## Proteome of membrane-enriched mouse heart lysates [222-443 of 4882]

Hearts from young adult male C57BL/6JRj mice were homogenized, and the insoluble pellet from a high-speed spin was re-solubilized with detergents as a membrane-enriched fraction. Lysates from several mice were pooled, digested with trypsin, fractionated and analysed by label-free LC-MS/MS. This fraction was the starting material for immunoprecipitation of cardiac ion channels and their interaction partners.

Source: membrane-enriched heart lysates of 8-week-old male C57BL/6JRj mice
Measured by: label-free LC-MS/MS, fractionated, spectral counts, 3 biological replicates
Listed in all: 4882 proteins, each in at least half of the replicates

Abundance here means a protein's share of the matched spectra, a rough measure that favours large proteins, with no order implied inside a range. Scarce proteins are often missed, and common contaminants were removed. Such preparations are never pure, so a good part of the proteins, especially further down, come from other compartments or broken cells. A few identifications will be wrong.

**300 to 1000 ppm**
symbol,name,usual_location
Abcb7,"Iron-sulfur clusters transporter ABCB7, mitochondrial",mitochondrion
Abcb8,Mitochondrial potassium channel ATP-binding subunit,mitochondrion
Acacb,Acetyl-CoA carboxylase 2,mitochondrion
Acad10,Acyl-CoA dehydrogenase family member 10,
Acad9,"Complex I assembly factor ACAD9, mitochondrial",mitochondrion
Acss1,"Acetyl-coenzyme A synthetase 2-like, mitochondrial",mitochondrion
Actg1,"Actin, cytoplasmic 2",cytoplasm and cytoskeleton
Actn1,Alpha-actinin-1,cytoplasm and cytoskeleton
Actn4,Alpha-actinin-4,nucleus and cytoplasm
Afg3l2,Mitochondrial inner membrane m-AAA protease component AFG3L2,mitochondrion
Ak2,"Adenylate kinase 2, mitochondrial",mitochondrion
Ak3,"GTP:AMP phosphotransferase AK3, mitochondrial",mitochondrion
Akr1b1,Aldo-keto reductase family 1 member B1,cytoplasm
Ank2,Ankyrin-2,cytoplasm and cytoskeleton
Ank3,Ankyrin-3,cytoplasm and cytoskeleton
Anxa2,Annexin A2,secreted and extracellular space
Anxa5,Annexin A5,
Ap2b1,AP-2 complex subunit beta,cell membrane and membrane
Apoa4,Apolipoprotein A-IV,secreted
Apoo,MICOS complex subunit Mic26,mitochondrion and endoplasmic reticulum
Apool,MICOS complex subunit Mic27,mitochondrion
Art3,Ecto-ADP-ribosyltransferase 3,cell membrane
Asph,Aspartyl/asparaginyl beta-hydroxylase,endoplasmic reticulum and sarcoplasmic reticulum membrane
Atad1,Outer mitochondrial transmembrane helix translocase,mitochondrion and peroxisome
Atad3a,ATPase family AAA domain-containing protein 3A,mitochondrion
Atp1a2,Sodium/potassium-transporting ATPase subunit alpha-2,membrane and cell membrane
Atp1b1,Sodium/potassium-transporting ATPase subunit beta-1,cell membrane and apical cell membrane
Atp2b1,Plasma membrane calcium-transporting ATPase 1,cell membrane and basolateral cell membrane
Atp5f1d,"ATP synthase F(1) complex subunit delta, mitochondrial",mitochondrion
Atp5mk,"ATP synthase F(0) complex subunit k, mitochondrial",mitochondrion
Atp5pf,"ATP synthase peripheral stalk subunit F6, mitochondrial",mitochondrion
Bcam,Basal cell adhesion molecule,cell membrane
Bckdha,"2-oxoisovalerate dehydrogenase subunit alpha, mitochondrial",mitochondrion
Bdh1,"D-beta-hydroxybutyrate dehydrogenase, mitochondrial",mitochondrion
Cacna2d1,Voltage-dependent calcium channel subunit alpha-2/delta-1,membrane and cell membrane
Calr,Calreticulin,endoplasmic reticulum and cytoplasm
Cand2,Cullin-associated NEDD8-dissociated protein 2,nucleus
Canx,Calnexin,endoplasmic reticulum and mitochondrion
Cap1,Adenylyl cyclase-associated protein 1,cell membrane
Cat,Catalase,peroxisome
Cavin2,Caveolae-associated protein 2,cytoplasm and cytosol
Cavin4,Caveolae-associated protein 4,cytoplasm and myofibril
Ccdc90b,"Coiled-coil domain-containing protein 90B, mitochondrial",mitochondrion
Cct2,T-complex protein 1 subunit beta,cytoplasm
Cct8,T-complex protein 1 subunit theta,cytoplasm and cytoskeleton
Cdh13,Cadherin-13,cell membrane and cytoplasm
Cdh2,Cadherin-2,cell membrane and sarcolemma
Ces1d,Carboxylesterase 1D,endoplasmic reticulum and cytoplasm
Cisd1,CDGSH iron-sulfur domain-containing protein 1,mitochondrion
Ckap4,Cytoskeleton-associated protein 4,endoplasmic reticulum and cell membrane
Cmya5,Cardiomyopathy-associated protein 5,nucleus and cytoplasm
Col6a1,Collagen alpha-1(VI) chain,secreted and extracellular space
Copa,Coatomer subunit alpha,cytoplasm and Golgi
Coq6,"Ubiquinone biosynthesis monooxygenase COQ6, mitochondrial",mitochondrion and Golgi
Coq9,"Ubiquinone biosynthesis protein COQ9, mitochondrial",mitochondrion
Cp,Ceruloplasmin,secreted
Crip2,Cysteine-rich protein 2,
Cspg4,Chondroitin sulfate proteoglycan 4,cell membrane and apical cell membrane
Csrp3,Cysteine and glycine-rich protein 3,nucleus and cytoplasm
Ctnna3,Catenin alpha-3,cytoplasm and cytoskeleton
Ctnnb1,Catenin beta-1,cytoplasm and nucleus
Cyb5r3,NADH-cytochrome b5 reductase 3,endoplasmic reticulum and mitochondrion
Dbt,"Lipoamide acyltransferase component of branched-chain alpha-keto acid dehydrogenase complex, mitochondrial",mitochondrion
Dctn1,Dynactin subunit 1,cytoplasm and cytoskeleton
Ddx3x/D1Pas1,ATP-dependent RNA helicase DDX3X,cell membrane and nucleus
Dhrs4,Dehydrogenase/reductase SDR family member 4,peroxisome
Dlst,"Dihydrolipoyllysine-residue succinyltransferase component of 2-oxoglutarate dehydrogenase complex, mitochondrial",mitochondrion and nucleus
Dnaja3,"DnaJ homolog subfamily A member 3, mitochondrial",mitochondrion and cytoplasm
Dnajc11,DnaJ homolog subfamily C member 11,mitochondrion
Dpysl2,Dihydropyrimidinase-related protein 2,cytoplasm and cytosol
Dsp,Desmoplakin,cell junction and desmosome
Dst,Dystonin,cytoplasm and cytoskeleton
Eci1,"Enoyl-CoA delta isomerase 1, mitochondrial",mitochondrion
Ehbp1l1,EH domain-binding protein 1-like protein 1,endosome and recycling endosome
Ehd1,EH domain-containing protein 1,recycling endosome membrane and early endosome membrane
Eif4a1,Eukaryotic initiation factor 4A-I,cytoplasm and perinuclear region
Ephx2,Bifunctional epoxide hydrolase 2,cytoplasm and peroxisome
Eprs1,Bifunctional glutamate/proline--tRNA ligase,cytoplasm and cytosol
Fam162a,Protein FAM162A,mitochondrion
Fasn,Fatty acid synthase,cytoplasm and melanosome
Fermt2,Fermitin family homolog 2,cytoplasm and cell cortex
Fgb,Fibrinogen beta chain,secreted
Flnb,Filamin-B,cytoplasm and cell cortex
Flot1,Flotillin-1,cell membrane and endosome
Flot2,Flotillin-2,cell membrane and membrane
Gatd3,"Glutamine amidotransferase-like class 1 domain-containing protein 3, mitochondrial",mitochondrion
Gc,Vitamin D-binding protein,secreted
Gdi2,Rab GDP dissociation inhibitor beta,cytoplasm and membrane
Gk,Glycerol kinase,mitochondrion and nucleus
Glg1,Golgi apparatus protein 1,cell membrane and Golgi
Glud1,"Glutamate dehydrogenase 1, mitochondrial",mitochondrion and endoplasmic reticulum
Gnai2,Guanine nucleotide-binding protein G(i) subunit alpha-2,cytoplasm and cytoskeleton
Gnb2,Guanine nucleotide-binding protein G(I)/G(S)/G(T) subunit beta-2,cytoplasm and perinuclear region
Gpd2,"Glycerol-3-phosphate dehydrogenase, mitochondrial",mitochondrion
Gstm1,Glutathione S-transferase Mu 1,cytoplasm
Gstp1/Gstp2,Glutathione S-transferase P 1,cytoplasm and mitochondrion
H1-2,Histone H1.2,nucleus and chromosome
H2ac20/Hist2h2aa1,Histone H2A type 2-C,nucleus and chromosome
H3c2,Histone H3.2,nucleus and chromosome
Hdlbp,Vigilin,cytoplasm and nucleus
Hibadh,"3-hydroxyisobutyrate dehydrogenase, mitochondrial",mitochondrion
Hibch,"3-hydroxyisobutyryl-CoA hydrolase, mitochondrial",mitochondrion
Hnrnpa3,Heterogeneous nuclear ribonucleoprotein A3,nucleus
Hnrnpk,Heterogeneous nuclear ribonucleoprotein K,cytoplasm and nucleus
Hnrnpu,Heterogeneous nuclear ribonucleoprotein U,nucleus and chromosome
Hpx,Hemopexin,secreted
Hsd17b10,3-hydroxyacyl-CoA dehydrogenase type-2,mitochondrion
Hsd17b4,Peroxisomal multifunctional enzyme type 2,peroxisome
Hspa12b,Heat shock 70 kDa protein 12B,
Hspa4,Heat shock 70 kDa protein 4,cytoplasm
Hspb1,Heat shock protein beta-1,cytoplasm and nucleus
Iars2,"Isoleucine--tRNA ligase, mitochondrial",mitochondrion
Iqgap1,Ras GTPase-activating-like protein IQGAP1,cell membrane and nucleus
Itga1,Integrin alpha-1,membrane
Itga7,Integrin alpha-7,membrane
Itgb1,Integrin beta-1,cell membrane and cell projection
Ivd,"Isovaleryl-CoA dehydrogenase, mitochondrial",mitochondrion
Jph2,Junctophilin-2,cell membrane and sarcoplasmic reticulum membrane
Jup,Junction plakoglobin,cell junction and adherens junction
Kif5b,Kinesin-1 heavy chain,cytoplasm and cytoskeleton
Lama4,Laminin subunit alpha-4,secreted and extracellular space
Lama5,Laminin subunit alpha-5,secreted and extracellular space
Lap3,Cytosol aminopeptidase,cytoplasm
Ldha,L-lactate dehydrogenase A chain,cytoplasm
Lgals1,Galectin-1,secreted and extracellular space
Lnpep,Leucyl-cystinyl aminopeptidase,cell membrane and endomembrane system
Lonp1,"Lon protease homolog, mitochondrial",mitochondrion
Maob,Amine oxidase [flavin-containing] B,mitochondrion
Mccc1,"Methylcrotonoyl-CoA carboxylase subunit alpha, mitochondrial",mitochondrion
Mccc2,"Methylcrotonoyl-CoA carboxylase beta chain, mitochondrial",mitochondrion
Mfn1,Mitofusin-1,mitochondrion
Micos13,MICOS complex subunit MIC13,mitochondrion
Mmut,"Methylmalonyl-CoA mutase, mitochondrial",mitochondrion and cytoplasm
Mpc2,Mitochondrial pyruvate carrier 2,mitochondrion
Mtch2,Mitochondrial carrier homolog 2,mitochondrion
Mtx2,Metaxin-2,mitochondrion
Myl4,Myosin light chain 4,
Mylk3,Myosin light chain kinase 3,cytoplasm
Myo18a,Unconventional myosin-XVIIIa,Golgi and cytoplasm
Myo1c,Unconventional myosin-Ic,cytoplasm and nucleus
Ndufa11,NADH dehydrogenase [ubiquinone] 1 alpha subcomplex subunit 11,mitochondrion
Ndufa2,NADH dehydrogenase [ubiquinone] 1 alpha subcomplex subunit 2,mitochondrion
Ndufa4,Cytochrome c oxidase subunit NDUFA4,mitochondrion
Ndufab1,"Acyl carrier protein, mitochondrial",mitochondrion
Ndufb4,NADH dehydrogenase [ubiquinone] 1 beta subcomplex subunit 4,mitochondrion
Ndufb5,"NADH dehydrogenase [ubiquinone] 1 beta subcomplex subunit 5, mitochondrial",mitochondrion
Ndufb8,"NADH dehydrogenase [ubiquinone] 1 beta subcomplex subunit 8, mitochondrial",mitochondrion
Ndufc2,NADH dehydrogenase [ubiquinone] 1 subunit C2,mitochondrion
Ndufs6,"NADH dehydrogenase [ubiquinone] iron-sulfur protein 6, mitochondrial",mitochondrion
Ndufv3,"NADH dehydrogenase [ubiquinone] flavoprotein 3, mitochondrial",mitochondrion
Nebl,Nebulette,cytoplasm
Nipsnap2,Protein NipSnap homolog 2,mitochondrion and cytoplasm
Nlrx1,NLR family member X1,mitochondrion
Nme2,Nucleoside diphosphate kinase B,cytoplasm and cell projection
Nrap,Nebulin-related-anchoring protein,
Numa1,Nuclear mitotic apparatus protein 1,nucleus and nucleoplasm
Oat,"Ornithine aminotransferase, mitochondrial",mitochondrion
P4hb,Protein disulfide-isomerase,endoplasmic reticulum and melanosome
Pam,Peptidyl-glycine alpha-amidating monooxygenase,cytoplasmic vesicle and secretory vesicle membrane
Pc,"Pyruvate carboxylase, mitochondrial",mitochondrion
Pccb,"Propionyl-CoA carboxylase beta chain, mitochondrial",mitochondrion
Pdhx,"Pyruvate dehydrogenase protein X component, mitochondrial",mitochondrion
Pebp1,Phosphatidylethanolamine-binding protein 1,cytoplasm
Perm1,PGC-1 and ERR-induced regulator in muscle protein 1,cytoplasm and nucleus
Pgm5,Phosphoglucomutase-like protein 5,cell junction and adherens junction
Por,NADPH--cytochrome P450 reductase,endoplasmic reticulum
Ppp1cb,Serine/threonine-protein phosphatase PP1-beta catalytic subunit,cytoplasm and nucleus
Ppp1r12b,Protein phosphatase 1 regulatory subunit 12B,cytoplasm and cytoskeleton
Ppp1r3a,Protein phosphatase 1 regulatory subunit 3A,membrane
Ppp2r1a,Serine/threonine-protein phosphatase 2A 65 kDa regulatory subunit A alpha isoform,cytoplasm and nucleus
Prdx1,Peroxiredoxin-1,cytoplasm
Prdx2,Peroxiredoxin-2,cytoplasm
Prdx3,"Thioredoxin-dependent peroxide reductase, mitochondrial",mitochondrion and cytoplasm
Prdx5,"Peroxiredoxin-5, mitochondrial",mitochondrion and cytoplasm
Prdx6,Peroxiredoxin-6,cytoplasm and lysosome
Prodh,"Proline dehydrogenase 1, mitochondrial",mitochondrion
Ptges2,Prostaglandin E synthase 2,Golgi and nucleus
Rab11b/Rab11a,Ras-related protein Rab-11B,recycling endosome membrane and cytoplasmic vesicle
Rab14,Ras-related protein Rab-14,recycling endosome and early endosome membrane
Rab1a,Ras-related protein Rab-1A,Golgi and endoplasmic reticulum
Rab7a,Ras-related protein Rab-7a,cytoplasmic vesicle and phagosome membrane
Rap1a,Ras-related protein Rap-1A,cell membrane and cell junction
Rhoa,Transforming protein RhoA,cell membrane and cytoplasm
Rpl4,Large ribosomal subunit protein uL4,cytoplasm
Rplp0,Large ribosomal subunit protein uL10,nucleus and cytoplasm
Rpn1,Dolichyl-diphosphooligosaccharide--protein glycosyltransferase subunit 1,endoplasmic reticulum
Rps27a/Uba52/Ubb/…,Ubiquitin-ribosomal protein eS31 fusion protein,cytoplasm and nucleus
Rps3,Small ribosomal subunit protein uS3,cytoplasm and nucleus
Rps4x,Small ribosomal subunit protein eS4,cytoplasm and nucleus
Rrbp1,Ribosome-binding protein 1,endoplasmic reticulum
Rtn4ip1,"NAD(P)H oxidoreductase RTN4IP1, mitochondrial",mitochondrion
Sccpdh,Saccharopine dehydrogenase-like oxidoreductase,
Scp2,Sterol carrier protein 2,cytoplasm and peroxisome
Selenbp1/Selenbp2,Methanethiol oxidase,nucleus and cytoplasm
Sgca,Alpha-sarcoglycan,cell membrane and sarcolemma
Slc25a42,Mitochondrial coenzyme A transporter SLC25A42,mitochondrion
Slc8a1,Sodium/calcium exchanger 1,cell membrane
Slmap,Sarcolemmal membrane-associated protein,cell membrane and sarcolemma
Smyd1,Histone-lysine N-methyltransferase Smyd1,cytoplasm and nucleus
Sod1,Superoxide dismutase [Cu-Zn],cytoplasm and nucleus
Sod2,"Superoxide dismutase [Mn], mitochondrial",mitochondrion
Sorbs1,Sorbin and SH3 domain-containing protein 1,cell junction and adherens junction
Sorbs2,Sorbin and SH3 domain-containing protein 2,cytoplasm and perinuclear region
Suclg2,"Succinate--CoA ligase [GDP-forming] subunit beta, mitochondrial",mitochondrion
Svil,Supervillin,cell membrane and cytoplasm
Synpo,Synaptopodin,cytoplasm and cytoskeleton
Synpo2l,Synaptopodin 2-like protein,cytoplasm and cytoskeleton
Tagln2,Transgelin-2,
Tcp1,T-complex protein 1 subunit alpha,cytoplasm and cytosol
Timm44,Mitochondrial import inner membrane translocase subunit TIM44,mitochondrion
Trap1,"Heat shock protein 75 kDa, mitochondrial",mitochondrion
Uba1,Ubiquitin-like modifier-activating enzyme 1,cytoplasm and mitochondrion
Uggt1,UDP-glucose:glycoprotein glucosyltransferase 1,endoplasmic reticulum
Ugp2,UTP--glucose-1-phosphate uridylyltransferase,cytoplasm
Unc45b,Protein unc-45 homolog B,cytoplasm and myofibril
Uqcrh,"Cytochrome b-c1 complex subunit 6, mitochondrial",mitochondrion
Uqcrq,Cytochrome b-c1 complex subunit 8,mitochondrion
Vps13c,Intermembrane lipid transfer protein VPS13C,mitochondrion and lipid droplet
Wdr1,WD repeat-containing protein 1,cytoplasm and cytoskeleton
Xirp1,Xin actin-binding repeat-containing protein 1,cell junction and adherens junction
Ywhag,14-3-3 protein gamma,cytoplasm and cytosol
Ywhaz,14-3-3 protein zeta/delta,cytoplasm and melanosome